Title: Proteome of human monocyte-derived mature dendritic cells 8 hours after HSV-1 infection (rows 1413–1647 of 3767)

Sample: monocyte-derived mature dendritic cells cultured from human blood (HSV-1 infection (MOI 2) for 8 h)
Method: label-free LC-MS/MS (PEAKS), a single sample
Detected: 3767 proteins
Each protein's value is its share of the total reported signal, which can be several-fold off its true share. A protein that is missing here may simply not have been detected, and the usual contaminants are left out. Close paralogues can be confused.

gene,name,matched species,amount (ppm)
KYAT3,Kynurenine--oxoglutarate transaminase 3,Homo sapiens,85
SNX11,Sorting nexin-11,Homo sapiens,84
IDI1,Isopentenyl-diphosphate Delta-isomerase 1,Homo sapiens,84
DNAJC13,DnaJ homolog subfamily C member 13,Homo sapiens,84
HARS1,"Histidine--tRNA ligase, cytoplasmic",Homo sapiens,84
RTRAF,"RNA transcription, translation and transport factor protein",Homo sapiens,84
ISG20,Interferon-stimulated gene 20 kDa protein,Homo sapiens,84
ATP11A,Phospholipid-transporting ATPase IH,Homo sapiens,84
ABCF1,ATP-binding cassette sub-family F member 1,Homo sapiens,84
NDUFV2,"NADH dehydrogenase [ubiquinone] flavoprotein 2, mitochondrial",Homo sapiens,83
DCUN1D1,DCN1-like protein 1,Homo sapiens,83
MEMO1,Protein MEMO1,Homo sapiens,83
DOCK10,Dedicator of cytokinesis protein 10,Homo sapiens,83
EDC4,Enhancer of mRNA-decapping protein 4,Homo sapiens,82
TSFM,"Elongation factor Ts, mitochondrial",Homo sapiens,82
PMM2,Phosphomannomutase 2,Homo sapiens,82
BIN2,Bridging integrator 2,Homo sapiens,82
HLA-DMA,"HLA class II histocompatibility antigen, DM alpha chain",Homo sapiens,82
SLC25A20,Mitochondrial carnitine/acylcarnitine carrier protein,Homo sapiens,82
AHCYL1,S-adenosylhomocysteine hydrolase-like protein 1,Homo sapiens,82
CTNNA1,Catenin (Cadherin-associated protein) alpha 1 102kDa isoform CRA_a,Homo sapiens,82
ENO3,Beta-enolase,Homo sapiens,81
STOML2,Stomatin-like protein 2 mitochondrial,Homo sapiens,81
NCLN,BOS complex subunit NCLN,Homo sapiens,81
SLIRP,SRA stem-loop-interacting RNA-binding protein mitochondrial,Homo sapiens,81
CUTA,Protein CutA,Homo sapiens,81
RPL9,Large ribosomal subunit protein uL6,Homo sapiens,81
RPA3,Replication protein A 14 kDa subunit,Homo sapiens,81
SRPRA,Signal recognition particle receptor subunit alpha,Homo sapiens,81
CTBP1,C-terminal-binding protein 1,Homo sapiens,80
DOCK8,Dedicator of cytokinesis protein 8,Homo sapiens,80
PREX1,"Phosphatidylinositol 3,4,5-trisphosphate-dependent Rac exchanger 1 protein",Homo sapiens,80
NAA10,N-alpha-acetyltransferase 10,Homo sapiens,80
EEA1,Early endosome antigen 1,Homo sapiens,80
NPTN,Neuroplastin,Homo sapiens,80
NDUFV1,"NADH dehydrogenase [ubiquinone] flavoprotein 1, mitochondrial",Homo sapiens,80
MBNL1,Muscleblind-like protein 1,Homo sapiens,79
ACE,Angiotensin-converting enzyme,Homo sapiens,79
WDFY1,WD repeat and FYVE domain-containing protein 1,Homo sapiens,79
FAM162A,Protein FAM162A,Homo sapiens,79
GRIPAP1,GRIP1-associated protein 1,Homo sapiens,79
OSBP,Oxysterol-binding protein 1,Homo sapiens,79
HSD17B11,Estradiol 17-beta-dehydrogenase 11,Homo sapiens,79
CDK5RAP3,CDK5 regulatory subunit-associated protein 3,Homo sapiens,79
STK10,Serine/threonine-protein kinase 10,Homo sapiens,79
STK24,Serine/threonine-protein kinase 24,Homo sapiens,79
SNX5,Sorting nexin-5,Homo sapiens,78
AP1G1,AP-1 complex subunit gamma-1,Homo sapiens,78
SEC23B,Protein transport protein Sec23B,Homo sapiens,78
LUC7L2,Putative RNA-binding protein Luc7-like 2,Homo sapiens,78
DNAJB1,DnaJ homolog subfamily B member 1,Homo sapiens,78
MYO9B,Unconventional myosin-IXb,Homo sapiens,77
SACM1L,Phosphatidylinositol-3-phosphatase SAC1,Homo sapiens,77
APPL1,DCC-interacting protein 13-alpha,Homo sapiens,77
HCN2,Potassium/sodium hyperpolarization-activated cyclic nucleotide-gated channel 2,Homo sapiens,77
GAK,Cyclin-G-associated kinase,Homo sapiens,77
CDC5L,Cell division cycle 5-like protein,Homo sapiens,77
AK3,"GTP:AMP phosphotransferase AK3, mitochondrial",Homo sapiens,76
TMEM205,Transmembrane protein 205,Homo sapiens,76
HVCN1,Voltage-gated hydrogen channel 1,Homo sapiens,76
TXNRD2,Thioredoxin reductase 2 mitochondrial,Homo sapiens,76
MTA2,Metastasis-associated protein MTA2,Homo sapiens,76
PFDN1,Prefoldin subunit 1,Homo sapiens,76
PDPK1,3-phosphoinositide-dependent protein kinase 1,Homo sapiens,76
BOLA2,BolA-like protein 2,Homo sapiens,75
PPP2R1B,Serine/threonine-protein phosphatase 2A 65 kDa regulatory subunit A beta isoform,Homo sapiens,75
NCF1C,Putative neutrophil cytosol factor 1C,Homo sapiens,75
TYROBP,TYRO protein tyrosine kinase-binding protein,Homo sapiens,75
LRCH3,DISP complex protein LRCH3,Homo sapiens,75
EEF1E1,Eukaryotic translation elongation factor 1 epsilon-1,Homo sapiens,75
CARS,Cysteine--tRNA ligase cytoplasmic,Homo sapiens,75
ATG7,Ubiquitin-like modifier-activating enzyme ATG7,Homo sapiens,75
CKAP5,Cytoskeleton-associated protein 5,Homo sapiens,75
GNE,Bifunctional UDP-N-acetylglucosamine 2-epimerase/N-acetylmannosamine kinase,Homo sapiens,75
EIF3H,Eukaryotic translation initiation factor 3 subunit H,Homo sapiens,74
PPM1B,Protein phosphatase 1B,Homo sapiens,74
HCFC1,Host cell factor 1,Homo sapiens,74
VPS16,Vacuolar protein sorting-associated protein 16 homolog,Homo sapiens,74
PNPO,Pyridoxine-5'-phosphate oxidase,Homo sapiens,74
SSR3,Translocon-associated protein subunit gamma,Homo sapiens,74
ARID1B,AT-rich interactive domain-containing protein 1B,Homo sapiens,74
BRCC3,Lys-63-specific deubiquitinase BRCC36,Homo sapiens,74
IGF2R,Cation-independent mannose-6-phosphate receptor,Homo sapiens,74
TRAPPC3,Trafficking protein particle complex subunit 3,Homo sapiens,74
NUBP2,Cytosolic Fe-S cluster assembly factor NUBP2,Homo sapiens,73
RDX,Radixin,Homo sapiens,73
RP1,Oxygen-regulated protein 1,Homo sapiens,73
SRSF4,Serine/arginine-rich-splicing factor 4,Homo sapiens,73
SPPL2A,Signal peptide peptidase-like 2A,Homo sapiens,73
PFDN5,Prefoldin subunit 5,Homo sapiens,73
DIABLO,Diablo IAP-binding mitochondrial protein,Homo sapiens,72
TUBA4A,Tubulin alpha-4A chain,Homo sapiens,72
OSGEP,tRNA N6-adenosine threonylcarbamoyltransferase,Homo sapiens,72
RUVBL2,RuvB-like 2,Homo sapiens,72
MOSPD2,Motile sperm domain-containing protein 2,Homo sapiens,72
RHEB,GTP-binding protein Rheb,Homo sapiens,72
USP15,Ubiquitin carboxyl-terminal hydrolase 15,Homo sapiens,72
PRPS1L1,Ribose-phosphate pyrophosphokinase 3,Homo sapiens,72
PRPS2,Ribose-phosphate pyrophosphokinase 2,Homo sapiens,72
ANO6,Anoctamin-6,Homo sapiens,72
FAM98B,Protein FAM98B,Homo sapiens,71
EIF1,Eukaryotic translation initiation factor 1,Homo sapiens,71
BLMH,Bleomycin hydrolase,Homo sapiens,71
SRRM2,Serine/arginine repetitive matrix protein 2,Homo sapiens,71
ACTR10,Actin-related protein 10,Homo sapiens,71
ACSF2,"Medium-chain acyl-CoA ligase ACSF2, mitochondrial",Homo sapiens,71
CLPP,"ATP-dependent Clp protease proteolytic subunit, mitochondrial",Homo sapiens,71
VWA5A,von Willebrand factor A domain-containing protein 5A,Homo sapiens,71
EIF4B,Eukaryotic translation initiation factor 4B,Homo sapiens,71
VBP1,Prefoldin subunit 3,Homo sapiens,71
LAD1,Ladinin-1,Homo sapiens,71
OBSCN,Obscurin,Homo sapiens,70
PCYT1A,Choline-phosphate cytidylyltransferase A,Homo sapiens,70
ACOT2,Acyl-coenzyme A thioesterase 2 mitochondrial,Homo sapiens,70
LXN,Latexin,Homo sapiens,70
TXNDC12,Thioredoxin domain-containing protein 12,Homo sapiens,70
TBC1D5,TBC1 domain family member 5,Homo sapiens,70
LSM8,LSM8 homolog U6 small nuclear RNA associated (S. cerevisiae) isoform CRA_a,Homo sapiens,70
PCM1,Pericentriolar material 1 protein,Homo sapiens,70
PECAM1,Platelet endothelial cell adhesion molecule,Homo sapiens,70
CYP2S1,Cytochrome P450 2S1,Homo sapiens,70
NDUFS5,NADH dehydrogenase [ubiquinone] iron-sulfur protein 5,Homo sapiens,70
DYNLL2,"Dynein light chain 2, cytoplasmic",Homo sapiens,69
XRN2,5'-3' exoribonuclease 2,Homo sapiens,69
STXBP3,Syntaxin-binding protein 3,Homo sapiens,69
IDE,Insulin-degrading enzyme,Homo sapiens,69
KIAA0513,Uncharacterized protein KIAA0513,Homo sapiens,69
A0A0B4J2A0,Sedoheptulokinase,Homo sapiens,69
PKN1,Serine/threonine-protein kinase N1,Homo sapiens,69
ARIH1,E3 ubiquitin-protein ligase ARIH1,Homo sapiens,69
MYO1E,Unconventional myosin-Ie,Homo sapiens,69
MTCH2,Mitochondrial carrier homolog 2,Homo sapiens,69
TBC1D8,TBC1 domain family member 8,Homo sapiens,69
PDLIM7,PDZ and LIM domain protein 7,Homo sapiens,69
RAB4B,Ras-related protein Rab-4B,Homo sapiens,69
WDFY4,WD repeat- and FYVE domain-containing protein 4,Homo sapiens,69
TPR,Nucleoprotein TPR,Homo sapiens,68
YKT6,Synaptobrevin homolog YKT6,Homo sapiens,68
RELA,RELA protein,Homo sapiens,68
HMGB3,High mobility group protein B3,Homo sapiens,68
RPS21,40S ribosomal protein S21,Homo sapiens,68
NHERF1,Na(+)/H(+) exchange regulatory cofactor NHE-RF1,Homo sapiens,68
PFDN6,Prefoldin subunit 6,Homo sapiens,68
NUBP1,Cytosolic Fe-S cluster assembly factor NUBP1,Homo sapiens,68
ATP2B2,Plasma membrane calcium-transporting ATPase 2,Homo sapiens,68
HYCC1,Hyccin,Homo sapiens,68
ATP1A2,Sodium/potassium-transporting ATPase subunit alpha,Homo sapiens,68
TOR1AIP2,Torsin-1A-interacting protein 2,Homo sapiens,68
HSPE1-MOB4,HSPE1-MOB4 readthrough,Homo sapiens,68
P4HA1,Prolyl 4-hydroxylase subunit alpha-1,Homo sapiens,67
SEMA7A,Semaphorin-7A,Homo sapiens,67
ISOC2,Isochorismatase domain-containing protein 2,Homo sapiens,67
POLR2H,DNA-directed RNA polymerases I II and III subunit RPABC3,Homo sapiens,67
ACOT13,Acyl-coenzyme A thioesterase 13,Homo sapiens,67
TOP1,DNA topoisomerase 1,Homo sapiens,67
PSMD4,26S proteasome non-ATPase regulatory subunit 4,Homo sapiens,67
GATD1,Glutamine amidotransferase-like class 1 domain-containing protein 1,Homo sapiens,67
NDE1,Nuclear distribution protein nudE homolog 1,Homo sapiens,67
SEPHS1,"Selenide, water dikinase 1",Homo sapiens,67
SCAMP4,Secretory carrier-associated membrane protein 4,Homo sapiens,67
LNPEP,Leucyl-cystinyl aminopeptidase,Homo sapiens,67
NDUFS7,"NADH dehydrogenase [ubiquinone] iron-sulfur protein 7, mitochondrial",Homo sapiens,67
SPNS1,Protein spinster homolog 1,Homo sapiens,67
EML2,Echinoderm microtubule-associated protein-like 2,Homo sapiens,67
PPP6R1,Serine/threonine-protein phosphatase 6 regulatory subunit 1,Homo sapiens,67
TBRG4,FAST kinase domain-containing protein 4,Homo sapiens,66
NCBP1,Nuclear cap-binding protein subunit 1,Homo sapiens,66
CD180,CD180 antigen,Homo sapiens,66
TRADD,Tumor necrosis factor receptor type 1-associated DEATH domain protein,Homo sapiens,66
RBM39,RNA-binding protein 39,Homo sapiens,66
ENOPH1,Enolase-phosphatase E1,Homo sapiens,66
NEC1,Nuclear egress protein 1,Human herpesvirus 1,66
MTHFD1,"C-1-tetrahydrofolate synthase, cytoplasmic",Homo sapiens,66
RALA,Ras-related protein Ral-A,Homo sapiens,65
UL51,Tegument protein UL51,Human herpesvirus 1,65
MAGOH,Protein mago nashi homolog,Homo sapiens,65
GSDMD,Gasdermin domain containing 1 isoform CRA_d,Homo sapiens,65
TMED1,Transmembrane emp24 domain-containing protein 1,Homo sapiens,65
NECTIN2,Nectin-2,Homo sapiens,65
PPFIBP2,Liprin-beta-2,Homo sapiens,65
PPP3CB,Serine/threonine-protein phosphatase 2B catalytic subunit beta isoform,Homo sapiens,65
SAE1,SUMO-activating enzyme subunit 1,Homo sapiens,65
MYADM,Myeloid-associated differentiation marker,Homo sapiens,65
SH3GL1,Endophilin-A2,Homo sapiens,65
SKAP2,Src kinase-associated phosphoprotein 2,Homo sapiens,65
IFI35,Interferon-induced 35 kDa protein,Homo sapiens,65
SDF2,Stromal cell-derived factor 2,Homo sapiens,65
RAB31,Ras-related protein Rab-31,Homo sapiens,65
ACIN1,Apoptotic chromatin condensation inducer in the nucleus,Homo sapiens,65
NMI,N-myc-interactor,Homo sapiens,65
RUFY3,Protein RUFY3,Homo sapiens,65
OGT,UDP-N-acetylglucosamine--peptide N-acetylglucosaminyltransferase 110 kDa subunit,Homo sapiens,64
RRAGA,Ras-related GTP-binding protein A,Homo sapiens,64
RANBP2,E3 SUMO-protein ligase RanBP2,Homo sapiens,64
ARFGAP1,ADP-ribosylation factor GTPase-activating protein 1,Homo sapiens,64
ACOX3,Peroxisomal acyl-coenzyme A oxidase 3,Homo sapiens,64
RAD23A,UV excision repair protein RAD23 homolog A,Homo sapiens,64
EIF2A,Eukaryotic translation initiation factor 2A,Homo sapiens,64
EIF1AX,"Eukaryotic translation initiation factor 1A, X-chromosomal",Homo sapiens,64
KPNA2,Importin subunit alpha-1,Homo sapiens,64
SDF2L1,Stromal cell-derived factor 2-like protein 1,Homo sapiens,64
PADI2,Protein-arginine deiminase type-2,Homo sapiens,64
PTPN12,Tyrosine-protein phosphatase non-receptor type 12,Homo sapiens,64
RABGGTA,Geranylgeranyl transferase type-2 subunit alpha,Homo sapiens,64
OGA,Protein O-GlcNAcase,Homo sapiens,64
PFAS,Phosphoribosylformylglycinamidine synthase,Homo sapiens,64
NAGA,Alpha-N-acetylgalactosaminidase,Homo sapiens,64
TAP2,Antigen peptide transporter 2,Homo sapiens,64
VAPB,Vesicle-associated membrane protein-associated protein B/C,Homo sapiens,64
NDUFB10,NADH dehydrogenase [ubiquinone] 1 beta subcomplex subunit 10,Homo sapiens,63
BCL2L1,Bcl-2-like protein 1,Homo sapiens,63
HACD3,Very-long-chain (3R)-3-hydroxyacyl-CoA dehydratase 3,Homo sapiens,63
CIAPIN1,Anamorsin,Homo sapiens,63
ISYNA1,Inositol-3-phosphate synthase 1,Homo sapiens,63
ARHGAP17,Rho GTPase-activating protein 17,Homo sapiens,63
SUPT16H,FACT complex subunit SPT16,Homo sapiens,63
GGH,Gamma-glutamyl hydrolase,Homo sapiens,63
UBA3,NEDD8-activating enzyme E1 catalytic subunit,Homo sapiens,63
PARN,Poly(A)-specific ribonuclease PARN,Homo sapiens,63
PREB,Guanine nucleotide-exchange factor SEC12,Homo sapiens,63
PPP2R5E,Serine/threonine-protein phosphatase 2A 56 kDa regulatory subunit epsilon isoform,Homo sapiens,63
CRK,Adapter molecule crk,Homo sapiens,63
CCDC88A,Girdin,Homo sapiens,63
DARS2,"Aspartate--tRNA ligase, mitochondrial",Homo sapiens,63
CYB5R1,NADH-cytochrome b5 reductase 1,Homo sapiens,63
PRKAA1,5'-AMP-activated protein kinase catalytic subunit alpha-1,Homo sapiens,63
VPS4A,Vacuolar protein sorting-associated protein 4A,Homo sapiens,62
TBC1D9B,TBC1 domain family member 9B,Homo sapiens,62
DNAJA2,DnaJ homolog subfamily A member 2,Homo sapiens,62
SKIC8,Superkiller complex protein 8,Homo sapiens,62
TSG101,Tumor susceptibility gene 101 protein,Homo sapiens,62
TBC1D10A,TBC1 domain family member 10A,Homo sapiens,62
GAR1,H/ACA ribonucleoprotein complex subunit 1,Homo sapiens,62
ALDH4A1,"Delta-1-pyrroline-5-carboxylate dehydrogenase, mitochondrial",Homo sapiens,62
CPOX,"Oxygen-dependent coproporphyrinogen-III oxidase, mitochondrial",Homo sapiens,62